# Mus musculus Ace, Angiotensin-converting enzyme

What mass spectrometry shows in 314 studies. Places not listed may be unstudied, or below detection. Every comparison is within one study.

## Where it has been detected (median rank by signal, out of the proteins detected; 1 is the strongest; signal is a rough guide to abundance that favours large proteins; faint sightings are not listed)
lung tumor — no. 170 of 5500 (1 study)
sperm — no. 150 of 4200 (3 studies, 80 to 190)
feces (microbial community with Mus musculus) — no. 58 of 530 (2 studies, 50 to 65)
lung — no. 180 of 5000 (22 studies, middle half 130 to 330)
lung endothelial cells — no. 92 of 900 (1 study)
testis — no. 240 of 5200 (9 studies, middle half 190 to 310)
urine — no. 90 of 580 (7 studies, 31 to 300)
lung neutrophils — no. 240 of 3800 (1 study)
thoracic aorta — no. 260 of 4400 (2 studies, 180 to 340)
seminal vesicle fluid — no. 120 of 530 (2 studies, 56 to 180)
aorta — no. 300 of 2800 (6 studies, 170 to 430)
peripheral nerve — no. 310 of 2900 (1 study)
kidney glomerulus — no. 560 of 8800 (1 study)
feces — no. 140 of 560 (2 studies, 44 to 240)
cecal contents (microbial community with Mus musculus) — no. 260 of 1800 (1 study)
aortic arch — no. 260 of 1700 (3 studies, 98 to 350)
cerebrospinal fluid — no. 210 of 900 (8 studies, middle half 190 to 280)
superior mesenteric artery — no. 380 of 2400 (1 study)
ascites — no. 300 of 1500 (2 studies)
small intestine — no. 610 of 5200 (3 studies, 310 to 1600)
subcutaneous white adipose tissue — no. 670 of 6100 (3 studies, 480 to 980)
synovial fluid — no. 380 of 2000 (1 study)
blood serum — no. 200 of 520 (5 studies, 84 to 230)
kidney — no. 640 of 4800 (28 studies, middle half 330 to 900)
bronchoalveolar lavage fluid — no. 410 of 1900 (2 studies, 400 to 430)
blood plasma — no. 220 of 490 (15 studies, middle half 180 to 250)
intestinal villus — no. 330 of 1000 (1 study)
diaphragm — no. 840 of 6100 (1 study)
jejunum — no. 810 of 5400 (3 studies, 71 to 1800)
middle cerebral artery — no. 380 of 1100 (1 study)
brain interstitial fluid — no. 260 of 510 (1 study)
small mesenteric artery — no. 440 of 1100 (1 study)
visceral adipose tissue — no. 1100 of 6300 (2 studies, 740 to 1400)
intestine — no. 1100 of 6000 (4 studies, 190 to 2400)
subcutaneous adipose tissue — no. 1200 of 6200 (2 studies, 610 to 1900)
lacrimal gland — no. 630 of 1500 (1 study)
adipose tissue — no. 1300 of 6500 (1 study)
epididymal white adipose tissue — no. 1200 of 5500 (4 studies, 370 to 2600)
heart left ventricle — no. 1200 of 4600 (4 studies, 790 to 2000)
sciatic nerve — no. 1300 of 5500 (6 studies, 220 to 2200)
prostate — no. 980 of 3100 (2 studies, 810 to 1100)
cerebral microvessels — no. 890 of 2300 (1 study)
circle of Willis — no. 1200 of 4000 (1 study)
brain endothelial cells — no. 1300 of 4900 (4 studies, 680 to 1500)
left atrium — no. 1400 of 5300 (2 studies, 1300 to 1500)
tendon — no. 1100 of 3000 (2 studies, 760 to 1300)
muscle — no. 1200 of 3500 (1 study)
gonadal adipose tissue — no. 1600 of 6400 (1 study)
ileum — no. 1600 of 6100 (1 study)
paw skin — no. 1700 of 6900 (2 studies, 1200 to 2200)
gonadal white adipose tissue — no. 660 of 1000 (1 study)
glomerulus — no. 1300 of 4200 (3 studies, 940 to 1700)
blood myeloid cells — no. 1600 of 6000 (1 study)
right atrium — no. 1700 of 5500 (2 studies, 1300 to 2100)
mammary xenograft tumor (Homo sapiens with Mus musculus) — no. 2100 of 8100 (1 study)
skeletal muscle — no. 1500 of 3700 (10 studies, middle half 1300 to 1800)
ear dermis — no. 1100 of 2000 (1 study)
rectus femoris muscle — no. 1300 of 2700 (1 study)
kidney tubules — no. 1900 of 6100 (2 studies, 1600 to 2300)
cortex — no. 2200 of 6700 (1 study)
small intestine epithelium — no. 1800 of 4200 (2 studies, 1700 to 1900)
back skin dermis — no. 1200 of 1900 (1 study)
heart infarct border zone — no. 1500 of 2900 (1 study)
tibialis anterior muscle — no. 1600 of 3000 (1 study)
heart — no. 1800 of 4000 (24 studies, middle half 1500 to 2300)
glomeruli — no. 2800 of 9700 (1 study)
ovary — no. 2400 of 6900 (2 studies, 2300 to 2500)
hippocampus — no. 2200 of 5300 (18 studies, middle half 1900 to 3100)
round spermatids — no. 2400 of 6100 (2 studies, 1300 to 3600)
gastrocnemius muscle — no. 1900 of 3800 (4 studies, 1500 to 2200)
soleus muscle — no. 2100 of 4500 (6 studies, 740 to 2400)
left ventricle — no. 2300 of 4900 (4 studies, 2100 to 2700)
quadriceps muscle — no. 1800 of 3100 (3 studies, 1300 to 2200)
right ventricle — no. 2300 of 4900 (3 studies, 2100 to 2400)
cerebellum — no. 2500 of 5700 (4 studies, 510 to 3700)
saliva — no. 1800 of 2700 (1 study)
sublingual gland — no. 2100 of 3900 (1 study)
brown adipose tissue — no. 2300 of 4700 (7 studies, 620 to 3600)
thalamus — no. 3300 of 8800 (1 study)
hypothalamus — no. 2900 of 6700 (4 studies, 2200 to 3400)
proximal colon — no. 2800 of 5900 (1 study)
spermatocytes — no. 3100 of 7000 (1 study)
submandibular gland — no. 2300 of 3900 (1 study)
muscle-tendon junction — no. 2200 of 3400 (1 study)
pancreas — no. 3200 of 7000 (3 studies, 690 to 3400)
calvaria — no. 2600 of 4600 (1 study)
skin — no. 2800 of 5400 (2 studies, 330 to 5400)
brain — no. 3100 of 6400 (20 studies, middle half 2300 to 3900)
distal colon — no. 3000 of 6000 (1 study)
nucleus accumbens — no. 2900 of 5400 (1 study)
gonadal white adipocytes — no. 3500 of 7600 (1 study)
pancreatic islets — no. 3100 of 5700 (2 studies, 2200 to 4000)
striatum — no. 3200 of 5700 (5 studies, 2200 to 3200)
spleen — no. 3700 of 7600 (2 studies, 3600 to 3700)
spermatogonia — no. 3700 of 7300 (1 study)
stomach — no. 3800 of 7700 (3 studies, 3100 to 4900)
large intestine — no. 3800 of 7300 (1 study)
cerebral cortex — no. 3700 of 6900 (6 studies, 2400 to 4500)
liver — no. 3800 of 6800 (9 studies, middle half 1900 to 5000)
dorsal root ganglion — no. 4400 of 7900 (3 studies, 3700 to 5200)
prefrontal cortex — no. 4100 of 6200 (1 study)
forebrain — no. 4500 of 7600 (1 study)
cortical neurons — no. 4800 of 8600 (1 study)
colon — no. 4500 of 7500 (5 studies, 2300 to 5100)
retina — no. 4600 of 7500 (2 studies, 4100 to 5200)
tenocytes — no. 4300 of 6200 (1 study)
bone marrow — no. 4900 of 7600 (2 studies, 4300 to 5500)

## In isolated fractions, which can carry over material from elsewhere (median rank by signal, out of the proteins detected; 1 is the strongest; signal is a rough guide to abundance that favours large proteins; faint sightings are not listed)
intestine, integral membranes — no. 30 of 1900 (1 study)
lung, integral membranes — no. 32 of 2200 (1 study)
dermal microvascular endothelial cells, extracellular vesicles — no. 83 of 3300 (1 study)
kidney, integral membranes — no. 62 of 1700 (1 study)
feces, extracellular proteins (Mus musculus with microbial community) — no. 33 of 370 (1 study)
brain endothelial cells, culture medium — no. 98 of 2000 (1 study)
testis, 80S ribosomes — no. 94 of 1400 (1 study)
lung, extracellular vesicles — no. 140 of 2600 (1 study)
lung, soluble fraction — no. 130 of 1900 (1 study)
lung, insoluble fraction — no. 130 of 2000 (1 study)
testis, extracellular vesicles — no. 69 of 500 (1 study)
pancreatic cancer cells, culture medium — no. 260 of 2800 (1 study)
blood serum, glycoprotein enrichment — no. 120 of 600 (1 study)
skeletal muscle, integral membranes — no. 240 of 1100 (1 study)
8661 pancreatic cancer cells, culture medium — no. 380 of 2600 (1 study)
adipocytes, extracellular vesicles — no. 320 of 1800 (1 study)
kidney tubular epithelial cells, mitochondria — no. 340 of 1400 (1 study)
gastrocnemius muscle, soluble fraction — no. 740 of 4300 (1 study)
heart, membranes — no. 860 of 4900 (1 study)
lung, nuclear extract — no. 1100 of 7400 (1 study)
small intestinal epithelial cells, membranes — no. 1100 of 6400 (1 study)
brain, membranes — no. 940 of 3900 (1 study)
hippocampus, cytosol — no. 1400 of 7800 (1 study)
small intestinal epithelial cells, cytosol — no. 1300 of 4900 (1 study)
hippocampus, synaptosomes — no. 1800 of 8100 (1 study)
bone marrow, membranes — no. 2000 of 8500 (1 study)
cerebral cortex, synaptoneurosomes — no. 2400 of 8600 (1 study)

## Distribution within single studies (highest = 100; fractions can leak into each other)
left atrium 100, right atrium 59, left ventricle 38, right ventricle 36
kidney 100, brain 19, liver 12
intestinal villus 100, intestinal crypt (Paneth cell-enriched) 16
lung 100, kidney 78
kidney 100, brain 17, liver 15
lung 100, kidney 26, subcutaneous white adipose tissue 24, small intestine 11, down to bone marrow 3
paw skin 100, sciatic nerve 60, dorsal spinal cord 11, dorsal root ganglion 11
fractions of 4T1 cells: small extracellular vesicles 100, motile vesicles 69, 2800 g pellet 65, large extracellular vesicles 28, down to blebbisomes 9

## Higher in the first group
5 uM corticosterone (24 h) vs medium control, in mouse brain endothelial bEnd.3 cells: 14-fold (n=5)
Stab1 knockout vs Stab1 wild type, both on ApoE knockout background, in blood plasma of ApoE knockout mice: 2.1-fold (n=5)
Compound 27 Elovl1 inhibitor (5 days) vs vehicle, in cytoplasmic fraction of bone marrow cells from INR leukemic mice co-cultured with bone marrow endothelial cells: 1.9-fold (n=3)
amyloid plaques of APPPS1-21 mice vs regions of non-transgenic littermates, in laser-microdissected brain tissue regions of mice: 5.7-fold (n=6)
germ-free vs conventional microbiota, in cecum of adult female C57BL/6J mice: 19-fold (n=7)
wild-type C. rodentium-attached cells (6 dpi) vs uninfected, in EpCAM+ colonic epithelial cells sorted from distal colon of C57BL/6 mice: 1.5-fold (n=3)
high-fat diet vs control diet, in faeces of mice: 47-fold (n=9)
Bud23 knockout (Mck-Cre) vs Cre-negative littermate control, in hearts of 26-day-old Bud23 fl/fl mice: 5.1-fold (n=3)
heterozygous Chchd10 mutant knock-in vs wild type, in heart tissue of mice: 2-fold (n=4)
cardiac-specific Cox10 knockout vs wild type, in heart of young mice: 2.1-fold (n=5)
Barth syndrome model vs wild type, both given solvent, in heart tissue of mice: 4.1-fold (n=3)
AAV wild-type Rbm20 vs PBS, in wild-type mice, in hearts of mice: 2.1-fold (n=4)
Rbm20-R636Q homozygous (DCM) vs wild type, both given PBS, in hearts of mice: 1.9-fold (n=4)
Rbm20 P635L knock-in vs wild type, in NP-40 soluble fraction of left ventricles of 14-17 week old mice: 1.7-fold (n=6)
Rbm20 R636Q knock-in vs wild type, in NP-40 soluble fraction of left ventricles of 14-17 week old mice: 1.7-fold (n=6)
differentiated enterocyte-like state (Wnt inhibition with IWP-2) vs crypt-like state (Wnt stimulation with CHIR99021), in mini-gut organoids grown from mouse Lgr5+ intestinal stem cells in Matrigel: quantified only in differentiated (n=3)
differentiated (Wnt inhibition, IWP-2) vs crypt-like (Wnt stimulation, CHIR99021), in mini-gut organoids grown in Matrigel from mouse Lgr5+ intestinal stem cells: quantified only in Differentiated (n=3)
hepatocyte Tsc1 knockout with RagA GTP vs wild type, in livers of adult female mice after 24 h fasting: 2.1-fold (n=4)
hepatocyte-specific Atg7 knockout vs control, in cytoplasmic fraction of livers from 3-month-old C57BL/6 mice: 10-fold
hepatocyte Atg7 knockout with p62 S351A vs control, in cytoplasmic fraction of livers from 3-month-old C57BL/6 mice: 11-fold
fast food-mimicking diet vs low-fat diet, both at 22 °C for 24 weeks, in liver of adult male mice: 3.3-fold (n=6)
beta-cell Vps41 knockout vs floxed control, in pancreatic islets of female mice: 1.9-fold (n=3)
Pkp2 conditional knockout vs control, in right ventricle of mice: 1.3-fold (n=5)
round spermatids vs late diplotene spermatocytes, in sorted male germ cells from mouse testis: 4.9-fold (n=3)
2 weeks of hormone pellet vs before treatment, in urine of mice: 2.1-fold (n=8)
4 weeks of hormone pellet vs before treatment, in urine of mice: 4.2-fold (n=8)
old (20 months) vs young (3 months), in ventricular septum of male C57BL/6J mice: 1.6-fold (n=5)

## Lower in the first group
trametinib plus nintedanib (3 days) vs untreated, in secreted proteins in concentrated culture supernatant of mouse 9091 pancreatic cancer cells: 14-fold (n=3)
trametinib plus nintedanib (7 days) vs untreated, in secreted proteins in concentrated culture supernatant of mouse 9091 pancreatic cancer cells: 10-fold (n=3)
obese vs lean mice, ultracentrifugation-isolated AdEVs, in adipocyte-derived extracellular vesicles from epididymal white adipose tissue of male C57BL/6J mice, isolated by ultracentrifugation: 1.6-fold (n=4)
Stab2 knockout vs wild type, in blood plasma of mice: 1.7-fold (n=5)
5 days after Trypanosoma brucei brucei infection vs before infection, in control Black mice, in blood plasma of C57BL/6 (Black) mice: 3.3-fold (n=4)
5 days after Trypanosoma brucei brucei infection vs before infection, in haptoglobin-knockout mice, in blood plasma of haptoglobin-knockout mice: 2.4-fold (n=4)
12 days after Trypanosoma brucei brucei infection vs before infection, in control Black mice, in blood plasma of C57BL/6 (Black) mice: 2.3-fold (n=3)
12 days after Trypanosoma brucei brucei infection vs before infection, in haptoglobin-knockout mice, in blood plasma of haptoglobin-knockout mice: 2-fold (n=3)
methyl beta-cyclodextrin (24 h) vs vehicle, in membrane fraction of bone marrow cells from INR leukemic mice cultured ex vivo: 1.7-fold (n=3)
1 µM angiotensin II vs control, in small extracellular vesicles from mouse brain endothelial cells: 1.5-fold (n=3)
2'-fucosyllactose supplementation vs none, both on a high-fat diet, in faeces of mice: 33-fold (n=9)
unilateral ureteral obstruction vs sham operation, in kidney of adult mice: 11-fold (n=5)
methionine-deprived diet vs control diet, both after ischemia-reperfusion injury, in kidney of male mice: 1.5-fold (n=3)
LPS plus insulin vs saline control, in lung of adult male C57BL/6 mice: 1.5-fold (n=3)
old vs young, in FACS-sorted muscle stem cells (satellite cells) from hindlimb muscle of mice: 3-fold (n=8)
BB94 vs DMSO, in conditioned medium of cultured pancreatic cancer cells derived from KPCP mouse tumors: 2.7-fold (n=3)
14-week-old vs 4-week-old females, in paw skin (dermis and epidermis) of C57BL/6J mice: 1.7-fold (n=4)
early diplotene vs late pachytene spermatocytes, in sorted male germ cells from mouse testis: 2.1-fold (n=3)
high-fat diet vs control diet, in subcutaneous white adipose tissue of adult male C57BL/6 mice: 2.7-fold (n=6)
cold (5 °C) vs thermoneutral (30 °C), 3 weeks, in subcutaneous white adipose tissue of male C57BL/6J mice: 1.7-fold (n=5)
IRE1 knockout vs wild type, in murine T cells: 2-fold (n=3)
female vs male, in young mice, in tear fluid of C57BL/6 mice: 1.6-fold (n=9)
human aromatase overexpression (AROM+) vs wild type, in testis of 11-month-old male mice: 1.8-fold (n=3)
Mov10l1 conditional knockout vs littermate control, in testes of adult mice: 4.7-fold (n=5)
NHWD870 (4 mg/kg, 3 weeks) vs untreated, in testis of six-week-old male C57 mice: 1.3-fold (n=3)

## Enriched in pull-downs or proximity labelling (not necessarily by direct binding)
HOXA5 pull-down vs IgG control, in chromatin immunoprecipitates from formaldehyde-crosslinked lung of C57BL/6N mice: quantified only in HOXA5 (n=4)

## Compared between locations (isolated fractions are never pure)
MoVes vs large EVs, in extracellular vesicles from mouse 4T1 breast cancer cells: 2.1-fold higher (n=3)
brain capillary fraction vs whole brain lysate, in Mus musculus: 1.6-fold higher (n=4)
isolated brain endothelial cells vs full brain tissue, in Mus musculus: 2.6-fold lower (n=4)
crypt region (Paneth cell-enriched) vs villi, in laser-capture microdissected regions of mouse small intestine: 6-fold lower (n=3)
villi vs crypts, both pair-fed, in Mus musculus: 4.5-fold higher (n=7)
kidney vs brain, in Mus musculus: 5.1-fold higher (n=2)
kidney vs brain, in Mus musculus: 5.7-fold higher (n=2)
left atrium vs left ventricle, in heart tissue of mice: 2.6-fold higher (n=3)
liver vs kidney, in Mus musculus: 4.5-fold lower (n=4)
liver vs brain, in Mus musculus: 1.6-fold lower (n=2)
lung vs liver, ZT7, in Mus musculus nuclear extract: quantified only in Lung ZT7 (n=3)
epithelial cell-enriched fraction vs whole jejunum tissue, in Mus musculus: 3.1-fold higher (n=9)
telencephalon vs cerebellum, in Mus musculus: 2.4-fold lower (n=4)
tendon vs muscle-tendon junction, in soleus muscle of mice, dissected into parts: 4.5-fold higher (n=4)